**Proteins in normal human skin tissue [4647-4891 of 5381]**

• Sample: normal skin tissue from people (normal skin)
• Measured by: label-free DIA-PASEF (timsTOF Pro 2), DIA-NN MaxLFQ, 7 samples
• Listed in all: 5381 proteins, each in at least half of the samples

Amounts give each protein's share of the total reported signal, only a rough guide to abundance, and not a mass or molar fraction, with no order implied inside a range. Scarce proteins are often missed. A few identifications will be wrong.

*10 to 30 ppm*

| Symbol | Protein id | Description |
| --- | --- | --- |
| AASDHPPT | Q9NRN7 | L-aminoadipate-semialdehyde dehydrogenase-phosphopantetheinyl transferase |
| ACBD5 | Q5T8D3 | Acyl-CoA-binding domain-containing protein 5 |
| ACBD6 | Q9BR61 | Acyl-CoA-binding domain-containing protein 6 |
| ADAT3 | Q96EY9 | Probable inactive tRNA-specific adenosine deaminase-like protein 3 |
| AFAP1 | Q8N556 | Actin filament-associated protein 1 |
| AGAP3 | Q96P47 | Arf-GAP with GTPase, ANK repeat and PH domain-containing protein 3 |
| ALOX15 | P16050 | Polyunsaturated fatty acid lipoxygenase ALOX15 |
| ANKMY2 | Q8IV38 | Ankyrin repeat and MYND domain-containing protein 2 |
| ANKRD50 | Q9ULJ7 | Ankyrin repeat domain-containing protein 50 |
| AP3M2 | P53677 | AP-3 complex subunit mu-2 |
| AP5B1 | Q2VPB7 | AP-5 complex subunit beta-1 |
| AP5M1 | Q9H0R1 | AP-5 complex subunit mu-1 |
| APOBR | Q0VD83 | Apolipoprotein B receptor |
| APP | P05067 | Amyloid-beta precursor protein |
| ARHGAP10 | A1A4S6 | Rho GTPase-activating protein 10 |
| ARHGAP12 | Q8IWW6 | Rho GTPase-activating protein 12 |
| ARHGAP5 | Q13017 | Rho GTPase-activating protein 5 |
| ARHGEF5 | Q12774 | Rho guanine nucleotide exchange factor 5 |
| ATP2C1 | P98194 | Calcium-transporting ATPase type 2C member 1 |
| AVIL | O75366 | Advillin |
| BAIAP2L1 | Q9UHR4 | BAR/IMD domain-containing adapter protein 2-like 1 |
| BCAT1 | P54687 | Branched-chain-amino-acid aminotransferase, cytosolic |
| BCL10 | O95999 | B-cell lymphoma/leukemia 10 |
| BID | P55957 | BH3-interacting domain death agonist |
| BTK | Q06187 | Tyrosine-protein kinase BTK |
| BTN3A3 | O00478 | Butyrophilin subfamily 3 member A3 |
| CA4 | P22748 | Carbonic anhydrase 4 |
| CAND2 | O75155 | Cullin-associated NEDD8-dissociated protein 2 |
| CCDC127 | Q96BQ5 | Coiled-coil domain-containing protein 127 |
| CCL18 | P55774 | C-C motif chemokine 18 |
| CDC42BPA | Q5VT25 | Serine/threonine-protein kinase MRCK alpha |
| CDC42BPG | Q6DT37 | Serine/threonine-protein kinase MRCK gamma |
| CEBPZ | Q03701 | CCAAT/enhancer-binding protein zeta |
| CEMIP2 | Q9UHN6 | Cell surface hyaluronidase CEMIP2 |
| CETN2 | P41208 | Centrin-2 |
| CHCHD6 | Q9BRQ6 | MICOS complex subunit MIC25 |
| CHERP | Q8IWX8 | Calcium homeostasis endoplasmic reticulum protein |
| CHM | P24386 | Rab proteins geranylgeranyltransferase component A 1 |
| CLEC11A | Q9Y240 | C-type lectin domain family 11 member A |
| CLP1 | Q92989 | Polyribonucleotide 5'-hydroxyl-kinase Clp1 |
| COMMD2 | Q86X83 | COMM domain-containing protein 2 |
| COQ3 | Q9NZJ6 | Ubiquinone biosynthesis O-methyltransferase, mitochondrial |
| COQ6 | Q9Y2Z9 | Ubiquinone biosynthesis monooxygenase COQ6, mitochondrial |
| CRLF1 | O75462 | Cytokine receptor-like factor 1 |
| CSNK1D | P48730 | Casein kinase I isoform delta |
| CTSF | Q9UBX1 | Cathepsin F |
| CYP1B1 | Q16678 | Cytochrome P450 1B1 |
| D2HGDH | Q8N465 | D-2-hydroxyglutarate dehydrogenase, mitochondrial |
| DHX37 | Q8IY37 | Probable ATP-dependent RNA helicase DHX37 |
| DICER1 | Q9UPY3 | Endoribonuclease Dicer |
| DNAJA4 | Q8WW22 | DnaJ homolog subfamily A member 4 |
| DOCK10 | Q96BY6 | Dedicator of cytokinesis protein 10 |
| DPF2 | Q92785 | Zinc finger protein ubi-d4 |
| DTNBP1 | Q96EV8 | Dysbindin |
| DYRK1A | Q13627 | Dual specificity tyrosine-phosphorylation-regulated kinase 1A |
| EDEM3 | Q9BZQ6 | ER degradation-enhancing alpha-mannosidase-like protein 3 |
| EHHADH | Q08426 | Peroxisomal bifunctional enzyme |
| EIPR1 | Q53HC9 | EARP and GARP complex-interacting protein 1 |
| ELMO2 | Q96JJ3 | Engulfment and cell motility protein 2 |
| ELOVL1 | Q9BW60 | Very long chain fatty acid elongase 1 |
| EPHB2 | P29323 | Ephrin type-B receptor 2 |
| ERBIN | Q96RT1 | Erbin |
| ERCC5 | P28715 | DNA excision repair protein ERCC-5 |
| ERI1 | Q8IV48 | 3'-5' exoribonuclease 1 |
| EXD2 | Q9NVH0 | Exonuclease 3'-5' domain-containing protein 2 |
| FAM91A1 | Q658Y4 | Protein FAM91A1 |
| FBLN7 | Q53RD9 | Fibulin-7 |
| FBXW9 | Q5XUX1 | F-box/WD repeat-containing protein 9 |
| FCHSD1 | Q86WN1 | F-BAR and double SH3 domains protein 1 |
| FKBPL | Q9UIM3 | FK506-binding protein-like |
| FMO1 | Q01740 | Flavin-containing monooxygenase 1 |
| FNDC1 | Q4ZHG4 | Fibronectin type III domain-containing protein 1 |
| FNDC3B | Q53EP0 | Fibronectin type III domain-containing protein 3B |
| FRMD6 | Q96NE9 | FERM domain-containing protein 6 |
| FRZB | Q92765 | Secreted frizzled-related protein 3 |
| G3BP2 | Q9UN86 | Ras GTPase-activating protein-binding protein 2 |
| GAS6 | Q14393 | Growth arrest-specific protein 6 |
| GFPT2 | O94808 | Glutamine--fructose-6-phosphate aminotransferase [isomerizing] 2 |
| GGA3 | Q9NZ52 | ADP-ribosylation factor-binding protein GGA3 |
| GID8 | Q9NWU2 | Glucose-induced degradation protein 8 homolog |
| GMPR | P36959 | GMP reductase 1 |
| GOLGA1 | Q92805 | Golgin subfamily A member 1 |
| GOSR1 | O95249 | Golgi SNAP receptor complex member 1 |
| GPC6 | Q9Y625 | Glypican-6 |
| GSTA3 | Q16772 | Glutathione S-transferase A3 |
| GTF2F1 | P35269 | General transcription factor IIF subunit 1 |
| GTF2H4 | Q92759 | General transcription factor IIH subunit 4 |
| GUCY1B1 | Q02153 | Guanylate cyclase soluble subunit beta-1 |
| GULP1 | Q9UBP9 | PTB domain-containing engulfment adapter protein 1 |
| HEATR5A | Q86XA9 | HEAT repeat-containing protein 5A |
| HEATR5B | Q9P2D3 | HEAT repeat-containing protein 5B |
| HGFAC | Q04756 | Hepatocyte growth factor activator serine protease |
| HLA-DMA | P28067 | HLA class II histocompatibility antigen, DM alpha chain |
| HOMER3 | Q9NSC5 | Homer protein homolog 3 |
| HPF1 | Q9NWY4 | Histone PARylation factor 1 |
| HPS6 | Q86YV9 | BLOC-2 complex member HPS6 |
| HSPA13 | P48723 | Heat shock 70 kDa protein 13 |
| HSPB2 | Q16082 | Heat shock protein beta-2 |
| IFIT1 | P09914 | Antiviral innate immune response effector IFIT1 |
| IL4I1 | Q96RQ9 | L-amino-acid oxidase |
| INPP5K | Q9BT40 | Inositol polyphosphate 5-phosphatase K |
| INPPL1 | O15357 | Phosphatidylinositol 3,4,5-trisphosphate 5-phosphatase 2 |
| INTS7 | Q9NVH2 | Integrator complex subunit 7 |
| IRF2BP2 | Q7Z5L9 | Interferon regulatory factor 2-binding protein 2 |
| ITGBL1 | O95965 | Integrin beta-like protein 1 |
| JAM2 | P57087 | Junctional adhesion molecule B |
| JMJD6 | Q6NYC1 | Bifunctional arginine demethylase and lysyl-hydroxylase JMJD6 |
| KCTD5 | Q9NXV2 | BTB/POZ domain-containing protein KCTD5 |
| KDELR1 | P24390 | ER lumen protein-retaining receptor 1 |
| KRT6C | P48668 | Keratin, type II cytoskeletal 6C |
| LFNG | Q8NES3 | Beta-1,3-N-acetylglucosaminyltransferase lunatic fringe |
| LPCAT1 | Q8NF37 | Lysophosphatidylcholine acyltransferase 1 |
| LRRC41 | Q15345 | Leucine-rich repeat-containing protein 41 |
| LUC7L | Q9NQ29 | Putative RNA-binding protein Luc7-like 1 |
| MAIP1 | Q8WWC4 | m-AAA protease-interacting protein 1, mitochondrial |
| MANSC1 | Q9H8J5 | MANSC domain-containing protein 1 |
| MAPKAPK3 | Q16644 | MAP kinase-activated protein kinase 3 |
| MARS2 | Q96GW9 | Methionine--tRNA ligase, mitochondrial |
| MECR | Q9BV79 | Enoyl-[acyl-carrier-protein] reductase, mitochondrial |
| MFN1 | Q8IWA4 | Mitofusin-1 |
| MICALL2 | Q8IY33 | MICAL-like protein 2 |
| MMP9 | P14780 | Matrix metalloproteinase-9 |
| MPC2 | O95563 | Mitochondrial pyruvate carrier 2 |
| MPEG1 | Q2M385 | Macrophage-expressed gene 1 protein |
| MRPS24 | Q96EL2 | Small ribosomal subunit protein uS3m |
| MSTO1 | Q9BUK6 | Protein misato homolog 1 |
| MTFR1L | Q9H019 | Mitochondrial fission regulator 1-like |
| MTMR12 | Q9C0I1 | Myotubularin-related protein 12 |
| MTMR14 | Q8NCE2 | Phosphatidylinositol-3,5-bisphosphate 3-phosphatase MTMR14 |
| MTMR2 | Q13614 | Phosphatidylinositol-3,5-bisphosphate 3-phosphatase MTMR2 |
| MTR | Q99707 | Methionine synthase |
| MTX2 | O75431 | Metaxin-2 |
| NCKAP1L | P55160 | Nck-associated protein 1-like |
| NCOR2 | Q9Y618 | Nuclear receptor corepressor 2 |
| NDE1 | Q9NXR1 | Nuclear distribution protein nudE homolog 1 |
| NF1 | P21359 | Neurofibromin |
| NFATC4 | Q14934 | Nuclear factor of activated T-cells, cytoplasmic 4 |
| NFKBIA | P25963 | NF-kappa-B inhibitor alpha |
| NHSL2 | Q5HYW2 | NHS-like protein 2 |
| NKIRAS2 | Q9NYR9 | NF-kappa-B inhibitor-interacting Ras-like protein 2 |
| NLRP2 | Q9NX02 | NACHT, LRR and PYD domains-containing protein 2 |
| NUCKS1 | Q9H1E3 | Nuclear ubiquitous casein and cyclin-dependent kinase substrate 1 |
| NUDCD3 | Q8IVD9 | NudC domain-containing protein 3 |
| OSTC | Q9NRP0 | Oligosaccharyltransferase complex subunit OSTC |
| OTUD7B | Q6GQQ9 | OTU domain-containing protein 7B |
| PARVB | Q9HBI1 | Beta-parvin |
| PDE4DIP | Q5VU43 | Myomegalin |
| PDK1 | Q15118 | [Pyruvate dehydrogenase (acetyl-transferring)] kinase isozyme 1, mitochondrial |
| PDPK2P | Q6A1A2 | Putative 3-phosphoinositide-dependent protein kinase 2 |
| PDZD11 | Q5EBL8 | PDZ domain-containing protein 11 |
| PEX14 | O75381 | Peroxisomal membrane protein PEX14 |
| PGAP1 | Q75T13 | GPI inositol-deacylase |
| PHAF1 | Q9BSU1 | Phagosome assembly factor 1 |
| PIGS | Q96S52 | GPI-anchor transamidase component PIGS |
| PIK3CB | P42338 | Phosphatidylinositol 4,5-bisphosphate 3-kinase catalytic subunit beta isoform |
| PIK3CD | O00329 | Phosphatidylinositol 4,5-bisphosphate 3-kinase catalytic subunit delta isoform |
| PIP5K1C | O60331 | Phosphatidylinositol 4-phosphate 5-kinase type-1 gamma |
| PKN1 | Q16512 | Serine/threonine-protein kinase N1 |
| PLA2G4D | Q86XP0 | Cytosolic phospholipase A2 delta |
| POGLUT2 | Q6UW63 | Protein O-glucosyltransferase 2 |
| PPP1R3D | O95685 | Protein phosphatase 1 regulatory subunit 3D |
| PPP2R5C | Q13362 | Serine/threonine-protein phosphatase 2A 56 kDa regulatory subunit gamma isoform |
| PPP3CC | P48454 | Serine/threonine-protein phosphatase 2B catalytic subunit gamma isoform |
| PPP6R2 | O75170 | Serine/threonine-protein phosphatase 6 regulatory subunit 2 |
| PREPL | Q4J6C6 | Prolyl endopeptidase-like |
| PRKCA | P17252 | Protein kinase C alpha type |
| PRMT3 | O60678 | Protein arginine N-methyltransferase 3 |
| PRRX1 | P54821 | Paired mesoderm homeobox protein 1 |
| PRSS8 | Q16651 | Prostasin |
| PSME4 | Q14997 | Proteasome activator complex subunit 4 |
| PSMG2 | Q969U7 | Proteasome assembly chaperone 2 |
| PSTPIP2 | Q9H939 | Proline-serine-threonine phosphatase-interacting protein 2 |
| PTPRE | P23469 | Receptor-type tyrosine-protein phosphatase epsilon |
| PXK | Q7Z7A4 | PX domain-containing protein kinase-like protein |
| RALGAPA2 | Q2PPJ7 | Ral GTPase-activating protein subunit alpha-2 |
| RASA4 | O43374 | Ras GTPase-activating protein 4 |
| RASAL2 | Q9UJF2 | Ras GTPase-activating protein nGAP |
| RBM27 | Q9P2N5 | RNA-binding protein 27 |
| RCC1L | Q96I51 | RCC1-like G exchanging factor-like protein |
| RHBDD3 | Q9Y3P4 | Rhomboid domain-containing protein 3 |
| RIOX1 | Q9H6W3 | Ribosomal oxygenase 1 |
| RNF113A | O15541 | E3 ubiquitin-protein ligase RNF113A |
| RNF14 | Q9UBS8 | E3 ubiquitin-protein ligase RNF14 |
| RNF40 | O75150 | E3 ubiquitin-protein ligase BRE1B |
| ROR2 | Q01974 | Tyrosine-protein kinase transmembrane receptor ROR2 |
| RPIA | P49247 | Ribose-5-phosphate isomerase |
| RPS4Y2 | Q8TD47 | Small ribosomal subunit protein eS4, Y isoform 2 |
| RPTN | Q6XPR3 | Repetin |
| RRM2 | P31350 | Ribonucleoside-diphosphate reductase subunit M2 |
| RTKN | Q9BST9 | Rhotekin |
| SCAF11 | Q99590 | Protein SCAF11 |
| SCARF2 | Q96GP6 | Scavenger receptor class F member 2 |
| SCO2 | O43819 | Protein SCO2 homolog, mitochondrial |
| SETD1A | O15047 | Histone-lysine N-methyltransferase SETD1A |
| SFRP2 | Q96HF1 | Secreted frizzled-related protein 2 |
| SH3BP2 | P78314 | SH3 domain-binding protein 2 |
| SIGMAR1 | Q99720 | Sigma non-opioid intracellular receptor 1 |
| SIL1 | Q9H173 | Nucleotide exchange factor SIL1 |
| SLC16A3 | O15427 | Monocarboxylate transporter 4 |
| SLC20A2 | Q08357 | Sodium-dependent phosphate transporter 2 |
| SLC4A1AP | Q9BWU0 | Kanadaptin |
| SMARCD1 | Q96GM5 | SWI/SNF-related matrix-associated actin-dependent regulator of chromatin subfamily D member 1 |
| SMYD5 | Q6GMV2 | Protein-lysine N-trimethyltransferase SMYD5 |
| SOS1 | Q07889 | Son of sevenless homolog 1 |
| SPAST | Q9UBP0 | Spastin |
| SPECC1L | Q69YQ0 | Cytospin-A |
| SRBD1 | Q8N5C6 | S1 RNA-binding domain-containing protein 1 |
| SRR | Q9GZT4 | Serine racemase |
| SS18 | Q15532 | Protein SSXT |
| STBD1 | O95210 | Starch-binding domain-containing protein 1 |
| STX5 | Q13190 | Syntaxin-5 |
| SULT1A3/SULT1A4 | P0DMM9 | Sulfotransferase 1A3 |
| TARBP1 | Q13395 | tRNA (guanosine(18)-2'-O)-methyltransferase TARBP1 |
| TGFB1 | P01137 | Transforming growth factor beta-1 proprotein |
| THNSL1 | Q8IYQ7 | Threonine synthase-like 1 |
| TMEM161A | Q9NX61 | Transmembrane protein 161A |
| TMEM94 | Q12767 | Transmembrane protein 94 |
| TNIP1 | Q15025 | TNFAIP3-interacting protein 1 |
| TPPP | O94811 | Tubulin polymerization-promoting protein |
| TRAPPC10 | P48553 | Trafficking protein particle complex subunit 10 |
| TRIM4 | Q9C037 | E3 ubiquitin-protein ligase TRIM4 |
| TRMT1 | Q9NXH9 | tRNA (guanine(26)-N(2))-dimethyltransferase |
| TRUB1 | Q8WWH5 | Pseudouridylate synthase TRUB1 |
| TSC1 | Q92574 | Hamartin |
| TSEN34 | Q9BSV6 | tRNA-splicing endonuclease subunit Sen34 |
| TTC27 | Q6P3X3 | Tetratricopeptide repeat protein 27 |
| TXNRD2 | Q9NNW7 | Thioredoxin reductase 2, mitochondrial |
| UBA5 | Q9GZZ9 | Ubiquitin-like modifier-activating enzyme 5 |
| UBE2F | Q969M7 | NEDD8-conjugating enzyme UBE2F |
| UBQLN2 | Q9UHD9 | Ubiquilin-2 |
| UCK2 | Q9BZX2 | Uridine-cytidine kinase 2 |
| UNC93B1 | Q9H1C4 | Protein unc-93 homolog B1 |
| UPP1 | Q16831 | Uridine phosphorylase 1 |
| USP11 | P51784 | Ubiquitin carboxyl-terminal hydrolase 11 |
| USP4 | Q13107 | Ubiquitin carboxyl-terminal hydrolase 4 |
| USP40 | Q9NVE5 | Ubiquitin carboxyl-terminal hydrolase 40 |
| UTP18 | Q9Y5J1 | U3 small nucleolar RNA-associated protein 18 homolog |
| VANGL1 | Q8TAA9 | Vang-like protein 1 |
| WASL | O00401 | Actin nucleation-promoting factor WASL |
| WBP11 | Q9Y2W2 | WW domain-binding protein 11 |
| WFS1 | O76024 | Wolframin |
| WTAP | Q15007 | Pre-mRNA-splicing regulator WTAP |
| XPNPEP3 | Q9NQH7 | Xaa-Pro aminopeptidase 3 |
| XPO6 | Q96QU8 | Exportin-6 |
| YARS2 | Q9Y2Z4 | Tyrosine--tRNA ligase, mitochondrial |